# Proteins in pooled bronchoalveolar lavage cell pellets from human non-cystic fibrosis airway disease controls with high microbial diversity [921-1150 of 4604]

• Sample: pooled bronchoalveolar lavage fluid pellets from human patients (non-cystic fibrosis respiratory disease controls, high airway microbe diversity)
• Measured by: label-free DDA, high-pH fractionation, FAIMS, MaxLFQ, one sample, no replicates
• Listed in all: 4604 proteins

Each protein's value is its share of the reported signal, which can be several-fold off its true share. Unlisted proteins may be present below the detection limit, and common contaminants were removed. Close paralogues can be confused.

Rank	Symbol	Accession	Protein name	Amount (ppm)
921	MYDGF	Q969H8	Myeloid-derived growth factor	89
922	PDK3	Q15120	[Pyruvate dehydrogenase (acetyl-transferring)] kinase isozyme 3, mitochondrial	89
923	FARSB	Q9NSD9	Phenylalanine--tRNA ligase beta subunit	89
924	GET3	O43681	ATPase GET3	89
925	VPS13C	Q709C8	Intermembrane lipid transfer protein VPS13C	89
926	ATP5MK	Q96IX5	ATP synthase F(0) complex subunit k, mitochondrial	89
927	P2RX4	Q99571	P2X purinoceptor 4	88
928	MX1	P20591	Interferon-induced GTP-binding protein Mx1	88
929	CCDC17	Q96LX7	Coiled-coil domain-containing protein 17	88
930	DNAL4	O96015	Dynein axonemal light chain 4	88
931	TEKT2	Q9UIF3	Tektin-2	88
932	HEXB	P07686	Beta-hexosaminidase subunit beta	88
933	EFHC2	Q5JST6	EF-hand domain-containing family member C2	88
934	GPD1	P21695	Glycerol-3-phosphate dehydrogenase [NAD(+)], cytoplasmic	88
935	TPM4	P67936	Tropomyosin alpha-4 chain	88
936	CYFIP1	Q7L576	Cytoplasmic FMR1-interacting protein 1	88
937	CEACAM6	P40199	Cell adhesion molecule CEACAM6	88
938	CLIC3	O95833	Chloride intracellular channel protein 3	88
939	EIF2S2	P20042	Eukaryotic translation initiation factor 2 subunit 2	88
940	STX7	O15400	Syntaxin-7	88
941	PLEKHO2	Q8TD55	Pleckstrin homology domain-containing family O member 2	87
942	RPL23A	P62750	Large ribosomal subunit protein uL23	87
943	GATD3B	A0A0B4J2D5	Putative glutamine amidotransferase-like class 1 domain-containing protein 3B, mitochondrial	87
944	ACOT1	Q86TX2	Acyl-coenzyme A thioesterase 1	87
945	NCKAP1L	P55160	Nck-associated protein 1-like	87
946	RPL13A	P40429	Large ribosomal subunit protein uL13	87
947	STX11	O75558	Syntaxin-11	87
948	ADPGK	Q9BRR6	ADP-dependent glucokinase	87
949	H1-0	P07305	Histone H1.0	87
950	NIT2	Q9NQR4	Omega-amidase NIT2	87
951	DCTN2	Q13561	Dynactin subunit 2	87
952	DNAJA3	Q96EY1	DnaJ homolog subfamily A member 3, mitochondrial	86
953	EIF2AK2	P19525	Interferon-induced, double-stranded RNA-activated protein kinase	86
954	UBE2N	P61088	Ubiquitin-conjugating enzyme E2 N	86
955	PLCG2	P16885	1-phosphatidylinositol 4,5-bisphosphate phosphodiesterase gamma-2	86
956	CTNND1	O60716	Catenin delta-1	86
957	LRRC47	Q8N1G4	Leucine-rich repeat-containing protein 47	86
958	EIF3I	Q13347	Eukaryotic translation initiation factor 3 subunit I	86
959	NOMO1	Q15155	BOS complex subunit NOMO1	86
960	LAMTOR3	Q9UHA4	Ragulator complex protein LAMTOR3	86
961	APOM	O95445	Apolipoprotein M	86
962	ATP5F1D	P30049	ATP synthase F(1) complex subunit delta, mitochondrial	86
963	ATAD3A	Q9NVI7	ATPase family AAA domain-containing protein 3A	86
964	DOCK8	Q8NF50	Dedicator of cytokinesis protein 8	85
965	CRIP2	P52943	Cysteine-rich protein 2	85
966	GAPVD1	Q14C86	GTPase-activating protein and VPS9 domain-containing protein 1	85
967	CCT4	P50991	T-complex protein 1 subunit delta	85
968	IGKV1-33	P01594	Immunoglobulin kappa variable 1-33	85
969	DDX3X	O00571	ATP-dependent RNA helicase DDX3X	85
970	STOML2	Q9UJZ1	Stomatin-like protein 2, mitochondrial	85
971	TOLLIP	Q9H0E2	Toll-interacting protein	85
972	ATP6V0A1	Q93050	V-type proton ATPase 116 kDa subunit a 1	84
973	EEF1B2	P24534	Elongation factor 1-beta	84
974	COPE	O14579	Coatomer subunit epsilon	84
975	VPS51	Q9UID3	Vacuolar protein sorting-associated protein 51 homolog	83
976	AP2A1	O95782	AP-2 complex subunit alpha-1	83
977	DCDC2B	A2VCK2	Doublecortin domain-containing protein 2B	83
978	PROS1	P07225	Vitamin K-dependent protein S	83
979	MICOS13	Q5XKP0	MICOS complex subunit MIC13	83
980	B3GAT3	O94766	Galactosylgalactosylxylosylprotein 3-beta-glucuronosyltransferase 3	83
981	PMPCA	Q10713	Mitochondrial-processing peptidase subunit alpha	83
982	UBE2L3	P68036	Ubiquitin-conjugating enzyme E2 L3	82
983	ACTR1B	P42025	Beta-centractin	82
984	RPS6KA3	P51812	Ribosomal protein S6 kinase alpha-3	82
985	PLS3	P13797	Plastin-3	82
986	RPL29	P47914	Large ribosomal subunit protein eL29	82
987	STT3B	Q8TCJ2	Dolichyl-diphosphooligosaccharide--protein glycosyltransferase subunit STT3B	82
988	GALE	Q14376	UDP-glucose 4-epimerase	82
989	PEBP4	Q96S96	Phosphatidylethanolamine-binding protein 4	81
990	NIBAN2	Q96TA1	Protein Niban 2	81
991	RTRAF	Q9Y224	RNA transcription, translation and transport factor protein	81
992	FCGR3A	P08637	Low affinity immunoglobulin gamma Fc region receptor III-A	81
993	GNAS	P63092	Guanine nucleotide-binding protein G(s) subunit alpha isoforms short	81
994	LRRC46	Q96FV0	Leucine-rich repeat-containing protein 46	81
995	NDUFB9	Q9Y6M9	NADH dehydrogenase [ubiquinone] 1 beta subcomplex subunit 9	81
996	APOC2	P02655	Apolipoprotein C-II	81
997	QNG1	Q5T6V5	Queuosine 5'-phosphate N-glycosylase/hydrolase	81
998	GCN1	Q92616	Stalled ribosome sensor GCN1	81
999	GK	P32189	Glycerol kinase	81
1000	RPL17	P18621	Large ribosomal subunit protein uL22	80
1001	GIMAP1	Q8WWP7	GTPase IMAP family member 1	80
1002	NDUFB4	O95168	NADH dehydrogenase [ubiquinone] 1 beta subcomplex subunit 4	80
1003	IGLV7-43	P04211	Immunoglobulin lambda variable 7-43	80
1004	HLA-DPA1	P20036	HLA class II histocompatibility antigen, DP alpha 1 chain	80
1005	FBL	P22087	rRNA 2'-O-methyltransferase fibrillarin	80
1006	RPL3	P39023	Large ribosomal subunit protein uL3	80
1007	CFAP70	Q5T0N1	Cilia- and flagella-associated protein 70	80
1008	RPL8	P62917	Large ribosomal subunit protein uL2	80
1009	BLVRB	P30043	Flavin reductase (NADPH)	80
1010	CASP1	P29466	Caspase-1	79
1011	SNX1	Q13596	Sorting nexin-1	79
1012	TWF2	Q6IBS0	Twinfilin-2	79
1013	LRRC57	Q8N9N7	Leucine-rich repeat-containing protein 57	79
1014	CEACAM1	P13688	Cell adhesion molecule CEACAM1	79
1015	CACYBP	Q9HB71	Calcyclin-binding protein	79
1016	SNAP23	O00161	Synaptosomal-associated protein 23	79
1017	COTL1	Q14019	Coactosin-like protein	79
1018	DARS1	P14868	Aspartate--tRNA ligase, cytoplasmic	79
1019	PDXK	O00764	Pyridoxal kinase	79
1020	SPN	P16150	Leukosialin	79
1021	TMED10	P49755	Transmembrane emp24 domain-containing protein 10	78
1022	ALPL	P05186	Alkaline phosphatase, tissue-nonspecific isozyme	78
1023	RP1	A0A1B0GUH0	Oxygen-regulated protein 1	78
1024	C1QBP	Q07021	Complement component 1 Q subcomponent-binding protein, mitochondrial	78
1025	PGLYRP2	Q96PD5	N-acetylmuramoyl-L-alanine amidase	78
1026	SERPINB6	P35237	Serpin B6	78
1027	NDUFS2	O75306	NADH dehydrogenase [ubiquinone] iron-sulfur protein 2, mitochondrial	77
1028	PMVK	Q15126	Phosphomevalonate kinase	77
1029	CIMIP2C	A6NJV1	Ciliary microtubule inner protein 2C	77
1030	EPPK1	P58107	Epiplakin	77
1031	RAC1	P63000	Ras-related C3 botulinum toxin substrate 1	77
1032	TFAM	Q00059	Transcription factor A, mitochondrial	77
1033	CMPK2	Q5EBM0	UMP-CMP kinase 2, mitochondrial	77
1034	MFGE8	Q08431	Lactadherin	77
1035	ATP2B4	P23634	Plasma membrane calcium-transporting ATPase 4	77
1036	PPP2CA	P67775	Serine/threonine-protein phosphatase 2A catalytic subunit alpha isoform	76
1037	NIPSNAP1	Q9BPW8	Protein NipSnap homolog 1	76
1038	DAP3	P51398	Small ribosomal subunit protein mS29	76
1039	YWHAQ	P27348	14-3-3 protein theta	76
1040	DNAAF2	Q9NVR5	Protein kintoun	76
1041	CBL	P22681	E3 ubiquitin-protein ligase CBL	76
1042	PPOX	P50336	Protoporphyrinogen oxidase	76
1043	A0A6Q8PF18	A0A6Q8PF18	Tripartite motif-containing protein 2	76
1044	BPNT1	O95861	3'(2'),5'-bisphosphate nucleotidase 1	76
1045	MLEC	Q14165	Malectin	76
1046	SPAG6	O75602	Sperm-associated antigen 6	76
1047	TEKT1	Q969V4	Tektin-1	76
1048	GGA2	Q9UJY4	ADP-ribosylation factor-binding protein GGA2	76
1049	USP14	P54578	Ubiquitin carboxyl-terminal hydrolase 14	75
1050	ARHGEF6	Q15052	Rho guanine nucleotide exchange factor 6	75
1051	CRYM	Q14894	Ketimine reductase mu-crystallin	75
1052	CCDC181	Q5TID7	Coiled-coil domain-containing protein 181	75
1053	ENOSF1	Q7L5Y1	Mitochondrial enolase superfamily member 1	75
1054	SERPINH1	P50454	Serpin H1	75
1055	HDHD5	Q9BXW7	Haloacid dehalogenase-like hydrolase domain-containing 5	75
1056	EML4	Q9HC35	Echinoderm microtubule-associated protein-like 4	75
1057	EIF4A3	P38919	Eukaryotic initiation factor 4A-III	75
1058	DDT	P30046	D-dopachrome decarboxylase	74
1059	CTBP1	Q13363	C-terminal-binding protein 1	74
1060	EIF3A	Q14152	Eukaryotic translation initiation factor 3 subunit A	74
1061	PRSS8	Q16651	Prostasin	74
1062	RRAGA	Q7L523	Ras-related GTP-binding protein A	74
1063	ILVBL	A1L0T0	2-hydroxyacyl-CoA lyase 2	74
1064	GNS	P15586	N-acetylglucosamine-6-sulfatase	74
1065	PECAM1	P16284	Platelet endothelial cell adhesion molecule	74
1066	ATP5MG	O75964	ATP synthase F(0) complex subunit g, mitochondrial	74
1067	TPSB2	P20231	Tryptase beta-2	74
1068	CEACAM8	P31997	Cell adhesion molecule CEACAM8	74
1069	PSME3	P61289	Proteasome activator complex subunit 3	74
1070	SEC11A	P67812	Signal peptidase complex catalytic subunit SEC11A	74
1071	SRR	Q9GZT4	Serine racemase	74
1072	HSD17B12	Q53GQ0	Very-long-chain 3-oxoacyl-CoA reductase	74
1073	NAGK	Q9UJ70	N-acetyl-D-glucosamine kinase	74
1074	PEBP1	P30086	Phosphatidylethanolamine-binding protein 1	74
1075	HDGF	P51858	Hepatoma-derived growth factor	73
1076	VSIG4	Q9Y279	V-set and immunoglobulin domain-containing protein 4	73
1077	GARS1	P41250	Glycine--tRNA ligase	73
1078	M6PR	P20645	Cation-dependent mannose-6-phosphate receptor	73
1079	LRRFIP1	Q32MZ4	Leucine-rich repeat flightless-interacting protein 1	73
1080	RSPH3	Q86UC2	Radial spoke head protein 3 homolog	73
1081	EIF4G1	Q04637	Eukaryotic translation initiation factor 4 gamma 1	73
1082	MAP1S	Q66K74	Microtubule-associated protein 1S	73
1083	RUFY1	Q96T51	RUN and FYVE domain-containing protein 1	73
1084	PDLIM5	Q96HC4	PDZ and LIM domain protein 5	73
1085	RAB5B	P61020	Ras-related protein Rab-5B	73
1086	PGLYRP1	O75594	Peptidoglycan recognition protein 1	73
1087	IGHG4	P01861	Immunoglobulin heavy constant gamma 4	73
1088	FGR	P09769	Tyrosine-protein kinase Fgr	73
1089	UBE2V1	Q13404	Ubiquitin-conjugating enzyme E2 variant 1	73
1090	DDX1	Q92499	ATP-dependent RNA helicase DDX1	73
1091	EEFSEC	P57772	Selenocysteine-specific elongation factor	73
1092	TMC5	Q6UXY8	Transmembrane channel-like protein 5	72
1093	SEC16A	O15027	Protein transport protein Sec16A	72
1094	AK1	P00568	Adenylate kinase isoenzyme 1	72
1095	RRAD	P55042	GTP-binding protein RAD	72
1096	DHX9	Q08211	ATP-dependent RNA helicase A	72
1097	AMY1A	P04745	Alpha-amylase 1	72
1098	PLOD3	O60568	Multifunctional procollagen lysine hydroxylase and glycosyltransferase LH3	72
1099	TUBB2A	Q13885	Tubulin beta-2A chain	72
1100	CHCHD3	Q9NX63	MICOS complex subunit MIC19	71
1101	NPM1	P06748	Nucleophosmin	71
1102	SIGLEC5	O15389	Sialic acid-binding Ig-like lectin 5	71
1103	AP1M1	Q9BXS5	AP-1 complex subunit mu-1	71
1104	SFXN1	Q9H9B4	Sideroflexin-1	71
1105	NPC1	O15118	NPC intracellular cholesterol transporter 1	71
1106	ALDH9A1	P49189	4-trimethylaminobutyraldehyde dehydrogenase	71
1107	SERPINA4	P29622	Kallistatin	71
1108	SULT2B1	O00204	Sulfotransferase 2B1	71
1109	PSMD5	Q16401	26S proteasome non-ATPase regulatory subunit 5	71
1110	LYN	P07948	Tyrosine-protein kinase Lyn	71
1111	TBC1D2	Q9BYX2	TBC1 domain family member 2A	71
1112	NDUFA13	Q9P0J0	NADH dehydrogenase [ubiquinone] 1 alpha subcomplex subunit 13	71
1113	SNX18	Q96RF0	Sorting nexin-18	71
1114	RANBP3	Q9H6Z4	Ran-binding protein 3	71
1115	YKT6	O15498	Synaptobrevin homolog YKT6	71
1116	PSMD12	O00232	26S proteasome non-ATPase regulatory subunit 12	70
1117	TOP1	P11387	DNA topoisomerase 1	70
1118	CA2	P00918	Carbonic anhydrase 2	70
1119	QKI	Q96PU8	KH domain-containing RNA-binding protein QKI	70
1120	XPO1	O14980	Exportin-1	70
1121	SIDT2	Q8NBJ9	SID1 transmembrane family member 2	70
1122	GPD1L	Q8N335	Glycerol-3-phosphate dehydrogenase 1-like protein	70
1123	CCAR2	Q8N163	Cell cycle and apoptosis regulator protein 2	70
1124	LRG1	P02750	Leucine-rich alpha-2-glycoprotein	69
1125	DNAJA1	P31689	DnaJ homolog subfamily A member 1	69
1126	DHX15	O43143	ATP-dependent RNA helicase DHX15	69
1127	GMPPB	Q9Y5P6	Mannose-1-phosphate guanylyltransferase catalytic subunit beta	69
1128	BOLA2	Q9H3K6	BolA-like protein 2	69
1129	AARS1	A0A6Q8PF33	Alanine--tRNA ligase	69
1130	PRG2	P13727	Bone marrow proteoglycan	69
1131	PPM1B	O75688	Protein phosphatase 1B	69
1132	CFAP77	Q6ZQR2	Cilia- and flagella-associated protein 77	69
1133	VAMP3	Q15836	Vesicle-associated membrane protein 3	69
1134	ORM1	P02763	Alpha-1-acid glycoprotein 1	69
1135	AXL	P30530	Tyrosine-protein kinase receptor UFO	69
1136	RNF213	Q63HN8	E3 ubiquitin-protein ligase RNF213	69
1137	UBXN6	Q9BZV1	UBX domain-containing protein 6	69
1138	IGLV1-44	P01699	Immunoglobulin lambda variable 1-44	68
1139	GRK2	P25098	Beta-adrenergic receptor kinase 1	68
1140	PRPF19	Q9UMS4	Pre-mRNA-processing factor 19	68
1141	STK4	Q13043	Serine/threonine-protein kinase 4	68
1142	SLC25A13	Q9UJS0	Electrogenic aspartate/glutamate antiporter SLC25A13, mitochondrial	68
1143	SNX6	Q9UNH7	Sorting nexin-6	68
1144	ATP6V0C	P27449	V-type proton ATPase 16 kDa proteolipid subunit c	68
1145	PSMB1	P20618	Proteasome subunit beta type-1	68
1146	SNRPD1	P62314	Small nuclear ribonucleoprotein Sm D1	68
1147	ADGRG3	Q86Y34	Adhesion G protein-coupled receptor G3	68
1148	WAS	P42768	Actin nucleation-promoting factor WAS	68
1149	RAB2A	P61019	Ras-related protein Rab-2A	68
1150	EIF2S3	P41091	Eukaryotic translation initiation factor 2 subunit 3	67